**CD11a-positive versus CD11a-negative splenic CD4+ T cells in P2rx7-knockout mice infected with Plasmodium chabaudi (rows 1–198 of 596)**

Mice lacking P2RX7, an ATP-gated cation channel on T cells, were infected with Plasmodium chabaudi. On day 6, Foxp3-negative splenic CD4+ T cells were sorted into CD11a-positive cells, which are activated and parasite-responding, and CD11a-negative cells. This comparison shows what T cell activation in this infection looks like when P2RX7 signalling is absent.

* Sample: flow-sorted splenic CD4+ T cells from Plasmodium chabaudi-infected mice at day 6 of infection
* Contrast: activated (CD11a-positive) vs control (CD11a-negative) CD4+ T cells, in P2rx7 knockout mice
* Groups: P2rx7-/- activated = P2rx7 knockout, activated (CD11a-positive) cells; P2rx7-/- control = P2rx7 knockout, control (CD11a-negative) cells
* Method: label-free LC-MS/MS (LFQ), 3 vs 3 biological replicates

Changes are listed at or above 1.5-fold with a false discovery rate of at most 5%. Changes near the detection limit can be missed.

Of 1622 proteins compared, 313 were higher and 283 lower in “P2rx7-/- activated” than in “P2rx7-/- control”.

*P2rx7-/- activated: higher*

| gene | name | fold | same direction in | q |
| --- | --- | --- | --- | --- |
| Kpna2 | Importin subunit alpha-1 | 17× | 3/3 | 1e-05 |
| Mki67 | Proliferation marker protein Ki-67 | 12× | 3/3 | 0.001 |
| Rrm1 | Ribonucleoside-diphosphate reductase large subunit | 12× | 3/3 | 1e-05 |
| Stmn1 | Stathmin | 11× | 3/3 | 0.0004 |
| Acot7 | Cytosolic acyl coenzyme A thioester hydrolase | 10× | 3/3 | 7e-05 |
| Lig1 | DNA ligase 1 | 9.7× | 3/3 | 2e-05 |
| Cdk1 | Cyclin-dependent kinase 1 | 9× | 3/3 | 2e-05 |
| Itgb1 | Integrin beta-1 | 8.1× | 3/3 | 2e-05 |
| Pcna | Proliferating cell nuclear antigen | 7.7× | 3/3 | 0.0001 |
| Stat4 | Signal transducer and activator of transcription 4 | 7.5× | 3/3 | 2e-05 |
| Hat1 | Histone acetyltransferase type B catalytic subunit | 7.4× | 3/3 | 4e-05 |
| S100a10 | Protein S100-A10 | 6.9× | 3/3 | 0.003 |
| Mcm5 | DNA replication licensing factor MCM5 | 6.5× | 3/3 | 9e-05 |
| Rfc4 | Replication factor C subunit 4 | 6.2× | 3/3 | 2e-05 |
| Psat1 | Phosphoserine aminotransferase | 6.1× | 3/3 | 0.0002 |
| Smc4 | Structural maintenance of chromosomes protein 4 | 5.7× | 3/3 | 7e-05 |
| Anxa2 | Annexin A2 | 5.5× | 3/3 | 0.006 |
| Marcksl1 | MARCKS-related protein | 5.3× | 3/3 | 0.0007 |
| Dhfr | Dihydrofolate reductase | 5.2× | 3/3 | 0.0002 |
| Top2a | DNA topoisomerase 2-alpha | 5× | 3/3 | 0.0004 |
| Mcm3 | DNA replication licensing factor MCM3 | 4.8× | 3/3 | 5e-05 |
| Dnmt1 | DNA (cytosine-5)-methyltransferase 1 | 4.7× | 3/3 | 0.0002 |
| Mvp | Major vault protein | 4.6× | 2/2 | 0.0001 |
| Ripk3 | Receptor-interacting serine/threonine-protein kinase 3 | 4.4× | 3/3 | 0.0001 |
| Mcm2 | DNA replication licensing factor MCM2 | 4.4× | 3/3 | 5e-05 |
| Mcm4 | DNA replication licensing factor MCM4 | 4.2× | 3/3 | 0.0002 |
| Mcm7 | DNA replication licensing factor MCM7 | 4.1× | 3/3 | 0.0003 |
| Rfc3 | Replication factor C subunit 3 | 4.1× | 3/3 | 0.0001 |
| Lrrc59 | Leucine-rich repeat-containing protein 59 | 4.1× | 3/3 | 0.0005 |
| Tubb5 | Tubulin beta-5 chain | 4× | 3/3 | 2e-05 |
| Hdlbp | Vigilin | 4× | 3/3 | 0.0002 |
| Smarcc1 | SWI/SNF complex subunit SMARCC1 | 3.8× | 3/3 | 0.0002 |
| Nap1l1 | Nucleosome assembly protein 1-like 1 | 3.6× | 3/3 | 0.0001 |
| Ide | Insulin-degrading enzyme | 3.6× | 3/3 | 0.0003 |
| Ipo7 | Importin-7 | 3.5× | 3/3 | 0.0001 |
| Dnajb11 | DnaJ homolog subfamily B member 11 | 3.4× | 3/3 | 0.0002 |
| Apobec3 | DNA dC->dU-editing enzyme APOBEC-3 | 3.4× | 3/3 | 0.0001 |
| Arhgef2 | Rho guanine nucleotide exchange factor 2 | 3.4× | 3/3 | 0.0006 |
| Umps | Uridine 5'-monophosphate synthase | 3.4× | 3/3 | 0.0008 |
| Pdia6 | Protein disulfide-isomerase A6 | 3.3× | 3/3 | 0.0005 |
| Hsp90b1 | Endoplasmin | 3.2× | 3/3 | 0.0001 |
| G3bp2 | Ras GTPase-activating protein-binding protein 2 | 3.2× | 3/3 | 0.0002 |
| Itgb7 | Integrin beta-7 | 3.2× | 3/3 | 0.0001 |
| Rfc2 | Replication factor C subunit 2 | 3.2× | 3/3 | 0.0005 |
| G3bp1 | Ras GTPase-activating protein-binding protein 1 | 3.1× | 3/3 | 0.0001 |
| Septin11 | Septin-11 | 3.1× | 3/3 | 0.0002 |
| Fabp5 | Fatty acid-binding protein 5 | 3.1× | 3/3 | 0.002 |
| Tuba1b | Tubulin alpha-1B chain | 3× | 3/3 | 0.0001 |
| Lman2 | Vesicular integral-membrane protein VIP36 | 3× | 3/3 | 0.0002 |
| Mcm6 | DNA replication licensing factor MCM6 | 3× | 3/3 | 0.0005 |
| Cad | Multifunctional protein CAD | 2.9× | 3/3 | 0.0001 |
| Nfatc2 | Nuclear factor of activated T-cells, cytoplasmic 2 | 2.9× | 3/3 | 0.0005 |
| Glrx | Glutaredoxin-1 | 2.9× | 3/3 | 0.0002 |
| Mad2l1 | Mitotic spindle assembly checkpoint protein MAD2A | 2.9× | 3/3 | 0.002 |
| Metap2 | Methionine aminopeptidase 2 | 2.9× | 3/3 | 0.0002 |
| Fdps | Farnesyl pyrophosphate synthase | 2.8× | 3/3 | 0.0002 |
| Eif2a | Eukaryotic translation initiation factor 2A | 2.7× | 3/3 | 0.0002 |
| Hspa5 | Endoplasmic reticulum chaperone BiP | 2.7× | 3/3 | 0.0001 |
| Psme3 | Proteasome activator complex subunit 3 | 2.7× | 3/3 | 0.002 |
| Unc119b | Protein unc-119 homolog B | 2.7× | 3/3 | 0.003 |
| Tuba1a/Tuba3a | Tubulin alpha-1A chain | 2.7× | 2/2 | 0.003 |
| Rps10 | Small ribosomal subunit protein eS10 | 2.7× | 3/3 | 0.001 |
| Lyar | Cell growth-regulating nucleolar protein | 2.6× | 3/3 | 0.002 |
| Rab1a | Ras-related protein Rab-1A | 2.6× | 3/3 | 0.002 |
| Ssr1 | Translocon-associated protein subunit alpha | 2.6× | 3/3 | 0.002 |
| Sec61a1 | Protein transport protein Sec61 subunit alpha isoform 1 | 2.6× | 3/3 | 0.03 |
| Alb | Albumin | 2.6× | 3/3 | 0.004 |
| Pdia4 | Protein disulfide-isomerase A4 | 2.6× | 3/3 | 0.0004 |
| Gfpt1 | Glutamine--fructose-6-phosphate aminotransferase [isomerizing] 1 | 2.6× | 3/3 | 0.001 |
| Xpnpep1 | Xaa-Pro aminopeptidase 1 | 2.5× | 3/3 | 0.01 |
| Erp29 | Endoplasmic reticulum resident protein 29 | 2.5× | 3/3 | 0.001 |
| Gvin1 | Interferon-induced very large GTPase 1 | 2.5× | 3/3 | 0.0004 |

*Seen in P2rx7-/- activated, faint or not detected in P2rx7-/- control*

| gene name | name | replicates detected |
| --- | --- | --- |
| Smc2 | Structural maintenance of chromosomes protein 2 | 3/3 |
| Uhrf1 | E3 ubiquitin-protein ligase UHRF1 | 3/3 |
| Rrm2 | Ribonucleoside-diphosphate reductase subunit M2 | 3/3 |
| Ncaph | Condensin complex subunit 2 | 3/3 |
| Ybx3 | Y-box-binding protein 3 | 3/3 |
| Eif3k | Eukaryotic translation initiation factor 3 subunit K | 3/3 |
| Sdf2l1 | Stromal cell-derived factor 2-like protein 1 | 3/3 |
| Eea1 | Early endosome antigen 1 | 3/3 |
| Ubap2 | Ubiquitin-associated protein 2 | 3/3 |
| Tyms | Thymidylate synthase | 3/3 |
| Alad | Delta-aminolevulinic acid dehydratase | 3/3 |
| Nbeal2 | Neurobeachin-like protein 2 | 3/3 |
| Tmed9/Tmed4 | Transmembrane emp24 domain-containing protein 9 | 3/3 |
| Jpt2 | Jupiter microtubule associated homolog 2 | 3/3 |
| Wdr77 | Methylosome protein WDR77 | 3/3 |
| Kif15 | Kinesin-like protein KIF15 | 3/3 |
| Pola1 | DNA polymerase alpha catalytic subunit | 3/3 |
| Kif4 | Chromosome-associated kinesin KIF4 | 3/3 |
| Hells | Lymphocyte-specific helicase | 3/3 |
| Cd44 | CD44 antigen | 3/3 |
| Fam98a | Protein FAM98A | 3/3 |
| Casp1 | Caspase-1 | 3/3 |
| Fxr1 | RNA-binding protein FXR1 | 3/3 |
| Plek | Pleckstrin | 3/3 |
| Pola2 | DNA polymerase alpha subunit B | 3/3 |
| Ptpn22 | Tyrosine-protein phosphatase non-receptor type 22 | 3/3 |
| Qrich1 | Transcriptional regulator QRICH1 | 3/3 |
| Marcks | Myristoylated alanine-rich C-kinase substrate | 3/3 |
| Nub1 | NEDD8 ultimate buster 1 | 3/3 |
| Hirip3 | HIRA-interacting protein 3 | 3/3 |
| Sbno1/Sbno2 | Protein strawberry notch homolog 1 | 3/3 |
| Rabgap1l | Rab GTPase-activating protein 1-like | 3/3 |
| Rad50 | DNA repair protein RAD50 | 3/3 |

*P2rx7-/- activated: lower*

| gene | description | fold | same direction in | q |
| --- | --- | --- | --- | --- |
| Pgm2 | Phosphopentomutase | 20× | 3/3 | 1e-05 |
| Ldhb | L-lactate dehydrogenase B chain | 9.6× | 2/2 | 2e-05 |
| Rgs10 | Regulator of G-protein signaling 10 | 9.5× | 3/3 | 1e-05 |
| Cmas | N-acylneuraminate cytidylyltransferase | 7× | 3/3 | 1e-05 |
| Ifit1 | Antiviral innate immune response effector IFIT1 | 5.8× | 3/3 | 2e-05 |
| Gsr | Glutathione reductase, mitochondrial | 5.6× | 3/3 | 2e-05 |
| Idh2 | Isocitrate dehydrogenase [NADP], mitochondrial | 5.5× | 3/3 | 7e-05 |
| Acaa2 | 3-ketoacyl-CoA thiolase, mitochondrial | 5.3× | 3/3 | 4e-05 |
| Acyp1 | Acylphosphatase-1 | 5.2× | 3/3 | 2e-05 |
| Gsn | Gelsolin | 5.2× | 3/3 | 0.0008 |
| Mdh1 | Malate dehydrogenase, cytoplasmic | 5.1× | 3/3 | 1e-05 |
| Cbx1 | Chromobox protein homolog 1 | 4.6× | 3/3 | 9e-05 |
| Acot2/Acot1 | Acyl-coenzyme A thioesterase 2, mitochondrial | 4.5× | 3/3 | 0.0009 |
| Cbr1 | Carbonyl reductase [NADPH] 1 | 4.5× | 3/3 | 2e-05 |
| Slfn5 | Schlafen family member 5 | 4.4× | 3/3 | 0.0001 |
| Macroh2a1 | Core histone macro-H2A.1 | 4.4× | 3/3 | 0.0003 |
| Actn1 | Alpha-actinin-1 | 4.4× | 3/3 | 1e-05 |
| Banf1 | Barrier-to-autointegration factor | 4.1× | 3/3 | 0.002 |
| Apex1 | DNA repair nuclease/redox regulator APEX1 | 4.1× | 3/3 | 2e-05 |
| Prdx6 | Peroxiredoxin-6 | 4.1× | 3/3 | 1e-05 |
| Lmnb2 | Lamin-B2 | 4× | 3/3 | 0.0003 |
| Qdpr | Dihydropteridine reductase | 3.8× | 3/3 | 0.0001 |
| Glul | Glutamine synthetase | 3.7× | 2/2 | 0.0004 |
| Tgtp1/Tgtp2 | T-cell-specific guanine nucleotide triphosphate-binding protein 1 | 3.7× | 3/3 | 9e-05 |
| Samhd1 | Deoxynucleoside triphosphate triphosphohydrolase SAMHD1 | 3.6× | 3/3 | 2e-05 |
| Ivd | Isovaleryl-CoA dehydrogenase, mitochondrial | 3.6× | 3/3 | 8e-05 |
| Lta4h | Leukotriene A-4 hydrolase | 3.5× | 3/3 | 9e-05 |
| Akr1b1 | Aldo-keto reductase family 1 member B1 | 3.5× | 3/3 | 3e-05 |
| Hmgn1 | Non-histone chromosomal protein HMG-14 | 3.4× | 2/2 | 0.0005 |
| Galk2 | N-acetylgalactosamine kinase | 3.3× | 3/3 | 0.0002 |
| Rassf2 | Ras association domain-containing protein 2 | 3.2× | 3/3 | 0.0002 |
| Gar1 | H/ACA ribonucleoprotein complex subunit 1 | 3.2× | 3/3 | 0.0001 |
| Cmpk2 | UMP-CMP kinase 2, mitochondrial | 3.2× | 3/3 | 0.0003 |
| H2ac20/Hist2h2aa1 | Histone H2A type 2-C | 3.2× | 3/3 | 0.003 |
| Stat1 | Signal transducer and activator of transcription 1 | 3.1× | 3/3 | 2e-05 |
| Gdi1 | Rab GDP dissociation inhibitor alpha | 3.1× | 3/3 | 0.0001 |
| Mboat7 | Membrane-bound acylglycerophosphatidylinositol O-acyltransferase MBOAT7 | 3.1× | 2/2 | 0.02 |
| Pdlim1 | PDZ and LIM domain protein 1 | 3.1× | 3/3 | 0.0001 |
| Pik3cd | Phosphatidylinositol 4,5-bisphosphate 3-kinase catalytic subunit delta isoform | 3× | 2/2 | 0.003 |
| Gstp1/Gstp2 | Glutathione S-transferase P 1 | 3× | 3/3 | 4e-05 |
| H2-Q7/H2-Q9/H2-Q8 | H-2 class I histocompatibility antigen, Q7 alpha chain | 3× | 3/3 | 0.003 |
| Nit2 | Omega-amidase NIT2 | 3× | 3/3 | 0.0001 |
| Sh3bp1 | SH3 domain-binding protein 1 | 3× | 3/3 | 0.0002 |
| Eif4a2 | Eukaryotic initiation factor 4A-II | 3× | 2/2 | 0.01 |
| Hp1bp3 | Heterochromatin protein 1-binding protein 3 | 2.9× | 3/3 | 0.0006 |
| Ttc38 | Tetratricopeptide repeat protein 38 | 2.9× | 3/3 | 0.0005 |
| Pdcd4 | Programmed cell death protein 4 | 2.9× | 3/3 | 0.0003 |
| Eci1 | Enoyl-CoA delta isomerase 1, mitochondrial | 2.9× | 3/3 | 0.002 |
| Naxe | NAD(P)H-hydrate epimerase | 2.9× | 3/3 | 0.002 |
| Ppm1b | Protein phosphatase 1B | 2.9× | 3/3 | 0.0003 |
| Rasgrp2 | RAS guanyl-releasing protein 2 | 2.8× | 3/3 | 0.0006 |
| Pyhin1/Ifi214 | Pyrin and HIN domain-containing protein 1 | 2.8× | 3/3 | 0.0006 |
| Suclg2 | Succinate--CoA ligase [GDP-forming] subunit beta, mitochondrial | 2.8× | 3/3 | 0.0002 |
| Crlf3 | Cytokine receptor-like factor 3 | 2.8× | 3/3 | 0.0001 |
| Cpne3 | Copine-3 | 2.7× | 2/2 | 0.003 |
| Cdkn1b | Cyclin-dependent kinase inhibitor 1B | 2.7× | 2/2 | 0.005 |
| Thumpd1 | THUMP domain-containing protein 1 | 2.7× | 3/3 | 0.0001 |
| Phpt1 | 14 kDa phosphohistidine phosphatase | 2.7× | 3/3 | 0.003 |
| Sod2 | Superoxide dismutase [Mn], mitochondrial | 2.7× | 3/3 | 0.001 |
| Mdp1 | Magnesium-dependent phosphatase 1 | 2.7× | 3/3 | 0.001 |
| Gpx1 | Glutathione peroxidase 1 | 2.7× | 3/3 | 0.0001 |
| Isoc2a | Isochorismatase domain-containing protein 2A | 2.7× | 3/3 | 0.0002 |
| Rigi | Antiviral innate immune response receptor RIG-I | 2.7× | 3/3 | 0.0001 |
| Bin1 | Myc box-dependent-interacting protein 1 | 2.6× | 3/3 | 0.002 |
| Isg15 | Ubiquitin-like protein ISG15 | 2.6× | 2/2 | 0.03 |
| Sp100 | Nuclear autoantigen Sp-100 | 2.6× | 3/3 | 0.002 |
| Me2 | NAD-dependent malic enzyme, mitochondrial | 2.6× | 3/3 | 0.0002 |
| Prkacb | cAMP-dependent protein kinase catalytic subunit beta | 2.6× | 3/3 | 0.002 |
| Gimap1 | GTPase IMAP family member 1 | 2.6× | 3/3 | 0.007 |
| Pip4k2a | Phosphatidylinositol 5-phosphate 4-kinase type-2 alpha | 2.5× | 3/3 | 0.0005 |
| Hmgb1 | High mobility group protein B1 | 2.5× | 3/3 | 0.0002 |
| Prdx5 | Peroxiredoxin-5, mitochondrial | 2.5× | 3/3 | 0.0002 |
| Nt5c | 5'(3')-deoxyribonucleotidase, cytosolic type | 2.5× | 3/3 | 0.0002 |

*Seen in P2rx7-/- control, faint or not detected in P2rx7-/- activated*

| gene name | name | replicates detected |
| --- | --- | --- |
| Tanc2 | Protein TANC2 | 3/3 |
| Mecp2 | Methyl-CpG-binding protein 2 | 3/3 |
| Dffa | DNA fragmentation factor subunit alpha | 3/3 |
| Lmna | Prelamin-A/C | 3/3 |
| Sf3b5 | Splicing factor 3B subunit 5 | 3/3 |
| Ephx1 | Epoxide hydrolase 1 | 3/3 |
| Macrod1 | ADP-ribose glycohydrolase MACROD1 | 3/3 |
| Ifit2 | Interferon-induced protein with tetratricopeptide repeats 2 | 3/3 |
| Znf512 | Zinc finger protein 512 | 3/3 |
| Bphl | Serine hydrolase BPHL | 3/3 |
| Pdlim4 | PDZ and LIM domain protein 4 | 3/3 |
| Agk | Acylglycerol kinase, mitochondrial | 3/3 |
| Aldh4a1 | Delta-1-pyrroline-5-carboxylate dehydrogenase, mitochondrial | 3/3 |
| Ppa2 | Inorganic pyrophosphatase 2, mitochondrial | 3/3 |
| Dffb | DNA fragmentation factor subunit beta | 3/3 |
| Sell | L-selectin | 3/3 |
| Bcl2 | Apoptosis regulator Bcl-2 | 3/3 |
| Hacd3 | Very-long-chain (3R)-3-hydroxyacyl-CoA dehydratase 3 | 3/3 |
| Adpgk | ADP-dependent glucokinase | 3/3 |
| Gng2 | Guanine nucleotide-binding protein G(I)/G(S)/G(O) subunit gamma-2 | 3/3 |

Proliferation machinery dominates the proteins higher in CD11a-positive cells, as it does in activated T cells generally. This includes Ki-67, PCNA, CDK1, topoisomerase 2-alpha, several MCM helicase subunits, thymidylate synthase and ribonucleotide reductase. Phosphopentomutase, lactate dehydrogenase B, RGS10 and several mitochondrial enzymes are higher in the CD11a-negative cells. Proteins seen in only one group may simply sit near the detection limit in the other.